## Proteins in extracellular vesicles from differentiated human PLB-985 cells infected with Aspergillus fumigatus, isolated by size-exclusion chromatography (rows 1–186 of 1489)

Neutrophil-like PLB-985 cells were infected for 2 hours with serum-opsonized conidia of Aspergillus fumigatus. The cells had been differentiated with dimethylformamide. Vesicles in the supernatant were concentrated and purified by size-exclusion chromatography. Human and fungal protein databases were both searched, so a small number of fungal proteins can be identified.

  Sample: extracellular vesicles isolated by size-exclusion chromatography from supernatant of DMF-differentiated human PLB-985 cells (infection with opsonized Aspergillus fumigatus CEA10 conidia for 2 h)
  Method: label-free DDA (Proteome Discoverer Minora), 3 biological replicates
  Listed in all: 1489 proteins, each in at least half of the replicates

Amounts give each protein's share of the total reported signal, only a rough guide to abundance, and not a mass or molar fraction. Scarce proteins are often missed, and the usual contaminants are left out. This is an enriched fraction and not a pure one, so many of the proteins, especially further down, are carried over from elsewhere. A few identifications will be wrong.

{"rank": 1, "gene": "H4C1", "accession": "P62805", "protein": "Histone H4", "share (%)": 21, "usual location": "nucleus and chromosome"}
{"rank": 2, "gene": "MPO", "accession": "P05164", "protein": "Myeloperoxidase", "share (%)": 10, "usual location": "lysosome"}
{"rank": 3, "gene": "H2BC12L", "accession": "P57053", "protein": "Histone H2B type F-S", "share (%)": 3.7, "usual location": "nucleus and chromosome"}
{"rank": 4, "gene": "S100A8", "accession": "P05109", "protein": "Protein S100-A8", "share (%)": 3.7, "usual location": "secreted and cytoplasm"}
{"rank": 5, "gene": "MSN", "accession": "P26038", "protein": "Moesin", "share (%)": 3, "usual location": "cell membrane and cytoplasm"}
{"rank": 6, "gene": "H2BC21", "accession": "Q16778", "protein": "Histone H2B type 2-E", "share (%)": 2.7, "usual location": "nucleus and chromosome"}
{"rank": 7, "gene": "S100A9", "accession": "P06702", "protein": "Protein S100-A9", "share (%)": 2.1, "usual location": "secreted and cytoplasm"}
{"rank": 8, "gene": "HSPD1", "accession": "A0A7I2V599", "protein": "60 kDa heat shock protein, mitochondrial", "share (%)": 1.9, "usual location": ""}
{"rank": 9, "gene": "H3-2", "accession": "A0A590UJL8", "protein": "Histone HIST2H3PS2", "share (%)": 1.8, "usual location": ""}
{"rank": 10, "gene": "HNRNPM", "accession": "A0A087X0X3", "protein": "Heterogeneous nuclear ribonucleoprotein M", "share (%)": 1.4, "usual location": ""}
{"rank": 11, "gene": "MYH9", "accession": "P35579", "protein": "Myosin-9", "share (%)": 1, "usual location": "cytoplasm and cytoskeleton"}
{"rank": 12, "gene": "PLCG2", "accession": "P16885", "protein": "1-phosphatidylinositol 4,5-bisphosphate phosphodiesterase gamma-2", "share (%)": 1, "usual location": "membrane raft"}
{"rank": 13, "gene": "CYRIB", "accession": "Q9NUQ9", "protein": "CYFIP-related Rac1 interactor B", "share (%)": 0.98, "usual location": "membrane and mitochondrion"}
{"rank": 14, "gene": "LCP1", "accession": "P13796", "protein": "Plastin-2", "share (%)": 0.95, "usual location": "cytoplasm and cytoskeleton"}
{"rank": 15, "gene": "H2AC21", "accession": "Q8IUE6", "protein": "Histone H2A type 2-B", "share (%)": 0.89, "usual location": "nucleus and chromosome"}
{"rank": 16, "gene": "H2AZ2", "accession": "Q71UI9", "protein": "Histone H2A.V", "share (%)": 0.83, "usual location": "nucleus and chromosome"}
{"rank": 17, "gene": "MACROH2A1", "accession": "O75367", "protein": "Core histone macro-H2A.1", "share (%)": 0.79, "usual location": "nucleus and chromosome"}
{"rank": 18, "gene": "GAPDH", "accession": "P04406", "protein": "Glyceraldehyde-3-phosphate dehydrogenase", "share (%)": 0.73, "usual location": "cytoplasm and cytosol"}
{"rank": 19, "gene": "RPS27A", "accession": "J3QTR3", "protein": "Ubiquitin-40S ribosomal protein S27a", "share (%)": 0.71, "usual location": ""}
{"rank": 20, "gene": "ARHGDIB", "accession": "P52566", "protein": "Rho GDP-dissociation inhibitor 2", "share (%)": 0.68, "usual location": "cytoplasm and cytosol"}
{"rank": 21, "gene": "ANXA6", "accession": "P08133", "protein": "Annexin A6", "share (%)": 0.64, "usual location": "cytoplasm and melanosome"}
{"rank": 22, "gene": "HSPA8", "accession": "P11142", "protein": "Heat shock cognate 71 kDa protein", "share (%)": 0.57, "usual location": "cytoplasm and melanosome"}
{"rank": 23, "gene": "ENO1", "accession": "P06733", "protein": "Alpha-enolase", "share (%)": 0.57, "usual location": "cytoplasm and cell membrane"}
{"rank": 24, "gene": "ALDOA", "accession": "P04075", "protein": "Fructose-bisphosphate aldolase A", "share (%)": 0.56, "usual location": "cytoplasm and myofibril"}
{"rank": 25, "gene": "CLIC1", "accession": "O00299", "protein": "Chloride intracellular channel protein 1", "share (%)": 0.53, "usual location": "nucleus and cytoplasm"}
{"rank": 26, "gene": "ITGB2", "accession": "A0A494C0X7", "protein": "Integrin beta", "share (%)": 0.51, "usual location": ""}
{"rank": 27, "gene": "PDCD6IP", "accession": "Q8WUM4", "protein": "Programmed cell death 6-interacting protein", "share (%)": 0.47, "usual location": "cytoplasm and cytosol"}
{"rank": 28, "gene": "P4HB", "accession": "P07237", "protein": "Protein disulfide-isomerase", "share (%)": 0.44, "usual location": "endoplasmic reticulum and melanosome"}
{"rank": 29, "gene": "TKT", "accession": "P29401", "protein": "Transketolase", "share (%)": 0.43, "usual location": ""}
{"rank": 30, "gene": "CAT", "accession": "P04040", "protein": "Catalase", "share (%)": 0.43, "usual location": "peroxisome"}
{"rank": 31, "gene": "ANPEP", "accession": "P15144", "protein": "Aminopeptidase N", "share (%)": 0.43, "usual location": "cell membrane"}
{"rank": 32, "gene": "ATP1A1", "accession": "P05023", "protein": "Sodium/potassium-transporting ATPase subunit alpha-1", "share (%)": 0.38, "usual location": "cell membrane and basolateral cell membrane"}
{"rank": 33, "gene": "PTPRC", "accession": "P08575", "protein": "Receptor-type tyrosine-protein phosphatase C", "share (%)": 0.36, "usual location": "cell membrane and membrane raft"}
{"rank": 34, "gene": "CFL1", "accession": "P23528", "protein": "Cofilin-1", "share (%)": 0.35, "usual location": "nucleus and cytoplasm"}
{"rank": 35, "gene": "ANXA1", "accession": "P04083", "protein": "Annexin A1", "share (%)": 0.35, "usual location": "nucleus and cytoplasm"}
{"rank": 36, "gene": "CAB39", "accession": "Q9Y376", "protein": "Calcium-binding protein 39", "share (%)": 0.34, "usual location": "cytoplasm"}
{"rank": 37, "gene": "LDHB", "accession": "A0A5F9ZHM4", "protein": "L-lactate dehydrogenase", "share (%)": 0.33, "usual location": ""}
{"rank": 38, "gene": "ANXA11", "accession": "P50995", "protein": "Annexin A11", "share (%)": 0.32, "usual location": "cytoplasm and melanosome"}
{"rank": 39, "gene": "PGK1", "accession": "P00558", "protein": "Phosphoglycerate kinase 1", "share (%)": 0.31, "usual location": "cytoplasm and cytosol"}
{"rank": 40, "gene": "GNAI2", "accession": "P04899", "protein": "Guanine nucleotide-binding protein G(i) subunit alpha-2", "share (%)": 0.3, "usual location": "cytoplasm and cytoskeleton"}
{"rank": 41, "gene": "HSPA5", "accession": "P11021", "protein": "Endoplasmic reticulum chaperone BiP", "share (%)": 0.3, "usual location": "endoplasmic reticulum and melanosome"}
{"rank": 42, "gene": "ANXA5", "accession": "P08758", "protein": "Annexin A5", "share (%)": 0.29, "usual location": ""}
{"rank": 43, "gene": "RPL6", "accession": "Q02878", "protein": "Large ribosomal subunit protein eL6", "share (%)": 0.29, "usual location": "cytoplasm and cytosol"}
{"rank": 44, "gene": "TOP1", "accession": "P11387", "protein": "DNA topoisomerase 1", "share (%)": 0.28, "usual location": "nucleus and nucleolus"}
{"rank": 45, "gene": "IQGAP1", "accession": "P46940", "protein": "Ras GTPase-activating-like protein IQGAP1", "share (%)": 0.28, "usual location": "cell membrane and nucleus"}
{"rank": 46, "gene": "HP1BP3", "accession": "Q5SSJ5", "protein": "Heterochromatin protein 1-binding protein 3", "share (%)": 0.26, "usual location": "nucleus and chromosome"}
{"rank": 47, "gene": "ICAM3", "accession": "P32942", "protein": "Intercellular adhesion molecule 3", "share (%)": 0.26, "usual location": "membrane"}
{"rank": 48, "gene": "EEF1A1", "accession": "P68104", "protein": "Elongation factor 1-alpha 1", "share (%)": 0.26, "usual location": "cytoplasm and nucleus"}
{"rank": 49, "gene": "SPN", "accession": "P16150", "protein": "Leukosialin", "share (%)": 0.25, "usual location": "membrane and cell projection"}
{"rank": 50, "gene": "PPIA", "accession": "P62937", "protein": "Peptidyl-prolyl cis-trans isomerase A", "share (%)": 0.25, "usual location": "cytoplasm and secreted"}
{"rank": 51, "gene": "BSG", "accession": "P35613", "protein": "Basigin", "share (%)": 0.24, "usual location": "melanosome and cell membrane"}
{"rank": 52, "gene": "EHD1", "accession": "Q9H4M9", "protein": "EH domain-containing protein 1", "share (%)": 0.23, "usual location": "recycling endosome membrane and early endosome membrane"}
{"rank": 53, "gene": "RPL7", "accession": "P18124", "protein": "Large ribosomal subunit protein uL30", "share (%)": 0.22, "usual location": "cytoplasm"}
{"rank": 54, "gene": "CALR", "accession": "P27797", "protein": "Calreticulin", "share (%)": 0.21, "usual location": "endoplasmic reticulum and cytoplasm"}
{"rank": 55, "gene": "CORO1A", "accession": "P31146", "protein": "Coronin-1A", "share (%)": 0.21, "usual location": "cytoplasm and cytoskeleton"}
{"rank": 56, "gene": "RAC2", "accession": "P15153", "protein": "Ras-related C3 botulinum toxin substrate 2", "share (%)": 0.21, "usual location": "cytoplasm"}
{"rank": 57, "gene": "ACTN4", "accession": "O43707", "protein": "Alpha-actinin-4", "share (%)": 0.2, "usual location": "nucleus and cytoplasm"}
{"rank": 58, "gene": "PGD", "accession": "P52209", "protein": "6-phosphogluconate dehydrogenase, decarboxylating", "share (%)": 0.2, "usual location": "cytoplasm"}
{"rank": 59, "gene": "RHOG", "accession": "P84095", "protein": "Rho-related GTP-binding protein RhoG", "share (%)": 0.2, "usual location": "cell membrane"}
{"rank": 60, "gene": "ITGB1", "accession": "E7EUI6", "protein": "Fibronectin receptor subunit beta", "share (%)": 0.2, "usual location": ""}
{"rank": 61, "gene": "TPI1", "accession": "P60174", "protein": "Triosephosphate isomerase", "share (%)": 0.2, "usual location": "cytoplasm"}
{"rank": 62, "gene": "LDHA", "accession": "P00338", "protein": "L-lactate dehydrogenase A chain", "share (%)": 0.19, "usual location": "cytoplasm"}
{"rank": 63, "gene": "GSN", "accession": "P06396", "protein": "Gelsolin", "share (%)": 0.19, "usual location": "cytoplasm and cytoskeleton"}
{"rank": 64, "gene": "CD53", "accession": "P19397", "protein": "Leukocyte surface antigen CD53", "share (%)": 0.18, "usual location": "cell membrane and cell junction"}
{"rank": 65, "gene": "EZR", "accession": "P15311", "protein": "Ezrin", "share (%)": 0.18, "usual location": "apical cell membrane and cell projection"}
{"rank": 66, "gene": "HSP90B1", "accession": "P14625", "protein": "Endoplasmin", "share (%)": 0.18, "usual location": "endoplasmic reticulum and sarcoplasmic reticulum lumen"}
{"rank": 67, "gene": "HSP90AA1", "accession": "P07900", "protein": "Heat shock protein HSP 90-alpha", "share (%)": 0.18, "usual location": "nucleus and cytoplasm"}
{"rank": 68, "gene": "ITGAL", "accession": "P20701", "protein": "Integrin alpha-L", "share (%)": 0.17, "usual location": "cell membrane"}
{"rank": 69, "gene": "SLC16A3", "accession": "O15427", "protein": "Monocarboxylate transporter 4", "share (%)": 0.17, "usual location": "cell membrane and basolateral cell membrane"}
{"rank": 70, "gene": "RPL7A", "accession": "P62424", "protein": "Large ribosomal subunit protein eL8", "share (%)": 0.17, "usual location": "cytoplasm"}
{"rank": 71, "gene": "TNPO1", "accession": "Q92973", "protein": "Transportin-1", "share (%)": 0.17, "usual location": "cytoplasm and nucleus"}
{"rank": 72, "gene": "MYO1G", "accession": "B0I1T2", "protein": "Unconventional myosin-Ig", "share (%)": 0.17, "usual location": "cell membrane and cell projection"}
{"rank": 73, "gene": "TPP2", "accession": "P29144", "protein": "Tripeptidyl-peptidase 2", "share (%)": 0.17, "usual location": "cytoplasm and nucleus"}
{"rank": 74, "gene": "RPL4", "accession": "P36578", "protein": "Large ribosomal subunit protein uL4", "share (%)": 0.17, "usual location": "cytoplasm"}
{"rank": 75, "gene": "ADAM10", "accession": "O14672", "protein": "Disintegrin and metalloproteinase domain-containing protein 10", "share (%)": 0.16, "usual location": "cell membrane and Golgi"}
{"rank": 76, "gene": "PFN1", "accession": "P07737", "protein": "Profilin-1", "share (%)": 0.16, "usual location": "cytoplasm and cytoskeleton"}
{"rank": 77, "gene": "SERPINB6", "accession": "P35237", "protein": "Serpin B6", "share (%)": 0.16, "usual location": "cytoplasm"}
{"rank": 78, "gene": "PYGL", "accession": "P06737", "protein": "Glycogen phosphorylase, liver form", "share (%)": 0.15, "usual location": "cytoplasm and cytosol"}
{"rank": 79, "gene": "CTSD", "accession": "F8W787", "protein": "Cathepsin D", "share (%)": 0.15, "usual location": ""}
{"rank": 80, "gene": "CCT8", "accession": "P50990", "protein": "T-complex protein 1 subunit theta", "share (%)": 0.15, "usual location": "cytoplasm and cytoskeleton"}
{"rank": 81, "gene": "NHERF1", "accession": "O14745", "protein": "Na(+)/H(+) exchange regulatory cofactor NHE-RF1", "share (%)": 0.15, "usual location": "cytoplasm and apical cell membrane"}
{"rank": 82, "gene": "PDIA3", "accession": "P30101", "protein": "Protein disulfide-isomerase A3", "share (%)": 0.14, "usual location": "endoplasmic reticulum and melanosome"}
{"rank": 83, "gene": "RPL10A", "accession": "P62906", "protein": "Large ribosomal subunit protein uL1", "share (%)": 0.14, "usual location": "cytoplasm"}
{"rank": 84, "gene": "RPL8", "accession": "P62917", "protein": "Large ribosomal subunit protein uL2", "share (%)": 0.14, "usual location": "cytoplasm"}
{"rank": 85, "gene": "S100A4", "accession": "P26447", "protein": "Protein S100-A4", "share (%)": 0.14, "usual location": "secreted and nucleus"}
{"rank": 86, "gene": "RPS4X", "accession": "P62701", "protein": "Small ribosomal subunit protein eS4, X isoform", "share (%)": 0.14, "usual location": "cytoplasm and nucleus"}
{"rank": 87, "gene": "HSP90AB1", "accession": "P08238", "protein": "Heat shock protein HSP 90-beta", "share (%)": 0.14, "usual location": "cytoplasm and melanosome"}
{"rank": 88, "gene": "SHMT2", "accession": "P34897", "protein": "Serine hydroxymethyltransferase, mitochondrial", "share (%)": 0.14, "usual location": "mitochondrion and cytoplasm"}
{"rank": 89, "gene": "STOM", "accession": "P27105", "protein": "Stomatin", "share (%)": 0.14, "usual location": "cell membrane and cytoplasm"}
{"rank": 90, "gene": "CLTC", "accession": "A0A087WVQ6", "protein": "Clathrin heavy chain", "share (%)": 0.14, "usual location": ""}
{"rank": 91, "gene": "PTPN6", "accession": "P29350", "protein": "Tyrosine-protein phosphatase non-receptor type 6", "share (%)": 0.14, "usual location": "cytoplasm and nucleus"}
{"rank": 92, "gene": "ITGAM", "accession": "P11215", "protein": "Integrin alpha-M", "share (%)": 0.14, "usual location": "cell membrane and membrane raft"}
{"rank": 93, "gene": "PDCD6", "accession": "O75340", "protein": "Programmed cell death protein 6", "share (%)": 0.13, "usual location": "endoplasmic reticulum and cytoplasmic vesicle"}
{"rank": 94, "gene": "RPL18", "accession": "H0YHA7", "protein": "60S ribosomal protein L18", "share (%)": 0.13, "usual location": ""}
{"rank": 95, "gene": "CCT6A", "accession": "P40227", "protein": "T-complex protein 1 subunit zeta", "share (%)": 0.13, "usual location": "cytoplasm"}
{"rank": 96, "gene": "NCKAP1L", "accession": "P55160", "protein": "Nck-associated protein 1-like", "share (%)": 0.13, "usual location": "cell membrane and cytoplasm"}
{"rank": 97, "gene": "CES1", "accession": "P23141", "protein": "Liver carboxylesterase 1", "share (%)": 0.13, "usual location": "endoplasmic reticulum and cytoplasm"}
{"rank": 98, "gene": "PGAM1", "accession": "P18669", "protein": "Phosphoglycerate mutase 1", "share (%)": 0.13, "usual location": ""}
{"rank": 99, "gene": "TLN1", "accession": "Q9Y490", "protein": "Talin-1", "share (%)": 0.12, "usual location": "cell projection and ruffle membrane"}
{"rank": 100, "gene": "CCT2", "accession": "P78371", "protein": "T-complex protein 1 subunit beta", "share (%)": 0.12, "usual location": "cytoplasm"}
{"rank": 101, "gene": "CD47", "accession": "Q08722", "protein": "Leukocyte surface antigen CD47", "share (%)": 0.12, "usual location": "cell membrane"}
{"rank": 102, "gene": "ACTR3", "accession": "P61158", "protein": "Actin-related protein 3", "share (%)": 0.12, "usual location": "cytoplasm and cytoskeleton"}
{"rank": 103, "gene": "CORO1C", "accession": "Q9ULV4", "protein": "Coronin-1C", "share (%)": 0.12, "usual location": "cell membrane and cell projection"}
{"rank": 104, "gene": "LAMP1", "accession": "P11279", "protein": "Lysosome-associated membrane glycoprotein 1", "share (%)": 0.12, "usual location": "lysosome and endosome membrane"}
{"rank": 105, "gene": "RP2", "accession": "O75695", "protein": "Protein XRP2", "share (%)": 0.11, "usual location": "cell membrane and cell projection"}
{"rank": 106, "gene": "TAGLN2", "accession": "P37802", "protein": "Transgelin-2", "share (%)": 0.11, "usual location": ""}
{"rank": 107, "gene": "GNAQ", "accession": "P50148", "protein": "Guanine nucleotide-binding protein G(q) subunit alpha", "share (%)": 0.11, "usual location": "cell membrane and Golgi"}
{"rank": 108, "gene": "RPL15", "accession": "P61313", "protein": "Large ribosomal subunit protein eL15", "share (%)": 0.11, "usual location": "cytoplasm"}
{"rank": 109, "gene": "YWHAZ", "accession": "P63104", "protein": "14-3-3 protein zeta/delta", "share (%)": 0.11, "usual location": "cytoplasm and melanosome"}
{"rank": 110, "gene": "RPLP0", "accession": "P05388", "protein": "Large ribosomal subunit protein uL10", "share (%)": 0.11, "usual location": "nucleus and cytoplasm"}
{"rank": 111, "gene": "XRCC6", "accession": "P12956", "protein": "X-ray repair cross-complementing protein 6", "share (%)": 0.11, "usual location": "nucleus and chromosome"}
{"rank": 112, "gene": "RPS9", "accession": "P46781", "protein": "Small ribosomal subunit protein uS4", "share (%)": 0.11, "usual location": "cytoplasm and nucleus"}
{"rank": 113, "gene": "GNB1", "accession": "P62873", "protein": "Guanine nucleotide-binding protein G(I)/G(S)/G(T) subunit beta-1", "share (%)": 0.1, "usual location": ""}
{"rank": 114, "gene": "FTL", "accession": "P02792", "protein": "Ferritin light chain", "share (%)": 0.1, "usual location": "cytoplasmic vesicle and autophagosome"}
{"rank": 115, "gene": "RPS16", "accession": "M0R210", "protein": "40S ribosomal protein S16", "share (%)": 0.1, "usual location": ""}
{"rank": 116, "gene": "TALDO1", "accession": "P37837", "protein": "Transaldolase", "share (%)": 0.1, "usual location": "nucleus and cytoplasm"}
{"rank": 117, "gene": "CCT7", "accession": "Q99832", "protein": "T-complex protein 1 subunit eta", "share (%)": 0.1, "usual location": "cytoplasm"}
{"rank": 118, "gene": "G6PD", "accession": "P11413", "protein": "Glucose-6-phosphate 1-dehydrogenase", "share (%)": 0.099, "usual location": "cytoplasm and cytosol"}
{"rank": 119, "gene": "RHOA", "accession": "P61586", "protein": "Transforming protein RhoA", "share (%)": 0.099, "usual location": "cell membrane and cytoplasm"}
{"rank": 120, "gene": "GANAB", "accession": "Q14697", "protein": "Neutral alpha-glucosidase AB", "share (%)": 0.098, "usual location": "endoplasmic reticulum and Golgi"}
{"rank": 121, "gene": "SERPINB1", "accession": "P30740", "protein": "Leukocyte elastase inhibitor", "share (%)": 0.097, "usual location": "secreted and cytoplasm"}
{"rank": 122, "gene": "RPL35A", "accession": "P18077", "protein": "Large ribosomal subunit protein eL33", "share (%)": 0.096, "usual location": "cytoplasm"}
{"rank": 123, "gene": "ARPC2", "accession": "O15144", "protein": "Actin-related protein 2/3 complex subunit 2", "share (%)": 0.096, "usual location": "cytoplasm and cytoskeleton"}
{"rank": 124, "gene": "TCP1", "accession": "P17987", "protein": "T-complex protein 1 subunit alpha", "share (%)": 0.096, "usual location": "cytoplasm and cytosol"}
{"rank": 125, "gene": "ARPC3", "accession": "O15145", "protein": "Actin-related protein 2/3 complex subunit 3", "share (%)": 0.096, "usual location": "cytoplasm and cytoskeleton"}
{"rank": 126, "gene": "GNG5", "accession": "P63218", "protein": "Guanine nucleotide-binding protein G(I)/G(S)/G(O) subunit gamma-5", "share (%)": 0.096, "usual location": "cell membrane"}
{"rank": 127, "gene": "RPL13A", "accession": "P40429", "protein": "Large ribosomal subunit protein uL13", "share (%)": 0.095, "usual location": "cytoplasm"}
{"rank": 128, "gene": "GPI", "accession": "P06744", "protein": "Glucose-6-phosphate isomerase", "share (%)": 0.094, "usual location": "cytoplasm and secreted"}
{"rank": 129, "gene": "RPL27", "accession": "P61353", "protein": "Large ribosomal subunit protein eL27", "share (%)": 0.092, "usual location": "cytoplasm and cytosol"}
{"rank": 130, "gene": "CD59", "accession": "A0A2U3TZL5", "protein": "CD59 glycoprotein", "share (%)": 0.092, "usual location": ""}
{"rank": 131, "gene": "WDR1", "accession": "O75083", "protein": "WD repeat-containing protein 1", "share (%)": 0.091, "usual location": "cytoplasm and cytoskeleton"}
{"rank": 132, "gene": "FASN", "accession": "P49327", "protein": "Fatty acid synthase", "share (%)": 0.09, "usual location": "cytoplasm and melanosome"}
{"rank": 133, "gene": "CCT3", "accession": "P49368", "protein": "T-complex protein 1 subunit gamma", "share (%)": 0.089, "usual location": "cytoplasm"}
{"rank": 134, "gene": "EPB41L3", "accession": "Q9Y2J2", "protein": "Band 4.1-like protein 3", "share (%)": 0.088, "usual location": "cytoplasm and cytoskeleton"}
{"rank": 135, "gene": "FLNA", "accession": "P21333", "protein": "Filamin-A", "share (%)": 0.088, "usual location": "cytoplasm and cell cortex"}
{"rank": 136, "gene": "PRDX1", "accession": "Q06830", "protein": "Peroxiredoxin-1", "share (%)": 0.087, "usual location": "cytoplasm and melanosome"}
{"rank": 137, "gene": "ACTR2", "accession": "P61160", "protein": "Actin-related protein 2", "share (%)": 0.086, "usual location": "cytoplasm and cytoskeleton"}
{"rank": 138, "gene": "XRCC5", "accession": "P13010", "protein": "X-ray repair cross-complementing protein 5", "share (%)": 0.085, "usual location": "nucleus and nucleolus"}
{"rank": 139, "gene": "ANXA4", "accession": "P09525", "protein": "Annexin A4", "share (%)": 0.084, "usual location": "zymogen granule membrane"}
{"rank": 140, "gene": "ADGRE5", "accession": "P48960", "protein": "Adhesion G protein-coupled receptor E5", "share (%)": 0.083, "usual location": "cell membrane and secreted"}
{"rank": 141, "gene": "ATP1B3", "accession": "P54709", "protein": "Sodium/potassium-transporting ATPase subunit beta-3", "share (%)": 0.083, "usual location": "apical cell membrane and basolateral cell membrane"}
{"rank": 142, "gene": "COTL1", "accession": "Q14019", "protein": "Coactosin-like protein", "share (%)": 0.082, "usual location": "cytoplasm and cytoskeleton"}
{"rank": 143, "gene": "CD101", "accession": "Q93033", "protein": "Immunoglobulin superfamily member 2", "share (%)": 0.082, "usual location": "membrane"}
{"rank": 144, "gene": "GLIPR2", "accession": "Q9H4G4", "protein": "Golgi-associated plant pathogenesis-related protein 1", "share (%)": 0.082, "usual location": "Golgi"}
{"rank": 145, "gene": "EPRS1", "accession": "P07814", "protein": "Bifunctional glutamate/proline--tRNA ligase", "share (%)": 0.082, "usual location": "cytoplasm and cytosol"}
{"rank": 146, "gene": "MYL12B", "accession": "O14950", "protein": "Myosin regulatory light chain 12B", "share (%)": 0.081, "usual location": ""}
{"rank": 147, "gene": "MYL6", "accession": "F8W1R7", "protein": "Myosin light polypeptide 6", "share (%)": 0.077, "usual location": ""}
{"rank": 148, "gene": "MDH1", "accession": "P40925", "protein": "Malate dehydrogenase, cytoplasmic", "share (%)": 0.076, "usual location": "cytoplasm and cytosol"}
{"rank": 149, "gene": "ARPC1B", "accession": "O15143", "protein": "Actin-related protein 2/3 complex subunit 1B", "share (%)": 0.076, "usual location": "cytoplasm and cytoskeleton"}
{"rank": 150, "gene": "FERMT3", "accession": "Q86UX7", "protein": "Fermitin family homolog 3", "share (%)": 0.076, "usual location": "cell projection and podosome"}
{"rank": 151, "gene": "EEF2", "accession": "P13639", "protein": "Elongation factor 2", "share (%)": 0.075, "usual location": "cytoplasm and nucleus"}
{"rank": 152, "gene": "CDC42", "accession": "P60953", "protein": "Cell division control protein 42 homolog", "share (%)": 0.075, "usual location": "cell membrane and cytoplasm"}
{"rank": 153, "gene": "DIP2B", "accession": "Q9P265", "protein": "Disco-interacting protein 2 homolog B", "share (%)": 0.074, "usual location": "cell projection and dendrite"}
{"rank": 154, "gene": "GSTP1", "accession": "P09211", "protein": "Glutathione S-transferase P", "share (%)": 0.073, "usual location": "cytoplasm and mitochondrion"}
{"rank": 155, "gene": "STK10", "accession": "O94804", "protein": "Serine/threonine-protein kinase 10", "share (%)": 0.073, "usual location": "cell membrane"}
{"rank": 156, "gene": "RPL3", "accession": "P39023", "protein": "Large ribosomal subunit protein uL3", "share (%)": 0.073, "usual location": "nucleus and nucleolus"}
{"rank": 157, "gene": "CANX", "accession": "P27824", "protein": "Calnexin", "share (%)": 0.073, "usual location": "endoplasmic reticulum and mitochondrion"}
{"rank": 158, "gene": "C4BPA", "accession": "P04003", "protein": "C4b-binding protein alpha chain", "share (%)": 0.073, "usual location": "secreted"}
{"rank": 159, "gene": "SLC3A2", "accession": "F5GZS6", "protein": "4F2 cell-surface antigen heavy chain", "share (%)": 0.071, "usual location": ""}
{"rank": 160, "gene": "ACLY", "accession": "P53396", "protein": "ATP-citrate synthase", "share (%)": 0.071, "usual location": "cytoplasm and cytosol"}
{"rank": 161, "gene": "GGT1", "accession": "P19440", "protein": "Glutathione hydrolase 1 proenzyme", "share (%)": 0.071, "usual location": "cell membrane"}
{"rank": 162, "gene": "ARPC4", "accession": "P59998", "protein": "Actin-related protein 2/3 complex subunit 4", "share (%)": 0.071, "usual location": "cytoplasm and cytoskeleton"}
{"rank": 163, "gene": "GNAS", "accession": "Q5JWF2", "protein": "Guanine nucleotide-binding protein G(s) subunit alpha isoforms XLas", "share (%)": 0.07, "usual location": "cell membrane and apical cell membrane"}
{"rank": 164, "gene": "CCT5", "accession": "P48643", "protein": "T-complex protein 1 subunit epsilon", "share (%)": 0.069, "usual location": "cytoplasm and cytoskeleton"}
{"rank": 165, "gene": "H1-2", "accession": "P16403", "protein": "Histone H1.2", "share (%)": 0.069, "usual location": "nucleus and chromosome"}
{"rank": 166, "gene": "VCP", "accession": "P55072", "protein": "Transitional endoplasmic reticulum ATPase", "share (%)": 0.067, "usual location": "cytoplasm and cytosol"}
{"rank": 167, "gene": "LMNA", "accession": "P02545", "protein": "Prelamin-A/C", "share (%)": 0.066, "usual location": "nucleus and nucleoplasm"}
{"rank": 168, "gene": "CAPZB", "accession": "P47756", "protein": "F-actin-capping protein subunit beta", "share (%)": 0.066, "usual location": "cytoplasm and cytoskeleton"}
{"rank": 169, "gene": "Gamma-glutamylcyclotransferase", "accession": "M0QZK8", "protein": "Gamma-glutamylcyclotransferase", "share (%)": 0.065, "usual location": ""}
{"rank": 170, "gene": "RPS3", "accession": "P23396", "protein": "Small ribosomal subunit protein uS3", "share (%)": 0.065, "usual location": "cytoplasm and nucleus"}
{"rank": 171, "gene": "UGP2", "accession": "A0A7I2YQ74", "protein": "UTP--glucose-1-phosphate uridylyltransferase", "share (%)": 0.065, "usual location": ""}
{"rank": 172, "gene": "RPL13", "accession": "P26373", "protein": "Large ribosomal subunit protein eL13", "share (%)": 0.065, "usual location": "cytoplasm"}
{"rank": 173, "gene": "AHCY", "accession": "P23526", "protein": "Adenosylhomocysteinase", "share (%)": 0.064, "usual location": "cytoplasm and melanosome"}
{"rank": 174, "gene": "AK2", "accession": "P54819", "protein": "Adenylate kinase 2, mitochondrial", "share (%)": 0.063, "usual location": "mitochondrion"}
{"rank": 175, "gene": "PPIB", "accession": "P23284", "protein": "Peptidyl-prolyl cis-trans isomerase B", "share (%)": 0.063, "usual location": "virion and endoplasmic reticulum"}
{"rank": 176, "gene": "RPL10", "accession": "P27635", "protein": "Large ribosomal subunit protein uL16", "share (%)": 0.063, "usual location": "cytoplasm"}
{"rank": 177, "gene": "FCAR", "accession": "A0A0G2JNS3", "protein": "Immunoglobulin alpha Fc receptor", "share (%)": 0.062, "usual location": ""}
{"rank": 178, "gene": "RPL14", "accession": "P50914", "protein": "Large ribosomal subunit protein eL14", "share (%)": 0.061, "usual location": "cytoplasm"}
{"rank": 179, "gene": "CD82", "accession": "P27701", "protein": "CD82 antigen", "share (%)": 0.061, "usual location": "cell membrane and cytoplasmic vesicle"}
{"rank": 180, "gene": "CCT4", "accession": "P50991", "protein": "T-complex protein 1 subunit delta", "share (%)": 0.061, "usual location": "cytoplasm and melanosome"}
{"rank": 181, "gene": "RAB7A", "accession": "P51149", "protein": "Ras-related protein Rab-7a", "share (%)": 0.061, "usual location": "cytoplasmic vesicle and phagosome membrane"}
{"rank": 182, "gene": "PSMB8", "accession": "P28062", "protein": "Proteasome subunit beta type-8", "share (%)": 0.06, "usual location": "cytoplasm and nucleus"}
{"rank": 183, "gene": "TUBB", "accession": "Q5JP53", "protein": "Tubulin beta chain", "share (%)": 0.06, "usual location": ""}
{"rank": 184, "gene": "RPL18A", "accession": "M0R3D6", "protein": "60S ribosomal protein L18a", "share (%)": 0.059, "usual location": ""}
{"rank": 185, "gene": "RPS5", "accession": "M0R0F0", "protein": "40S ribosomal protein S5", "share (%)": 0.059, "usual location": ""}
{"rank": 186, "gene": "CYBA", "accession": "P13498", "protein": "Cytochrome b-245 light chain", "share (%)": 0.059, "usual location": "cell membrane"}

Histones dominate together with myeloperoxidase and S100-A8/A9, indicating that chromatin co-purifies with these vesicles. The vesicle marker ALIX (PDCD6IP) and leukocyte adhesion proteins ICAM-3 and leukosialin are present. A fungal beta-glucosidase is detected at low level.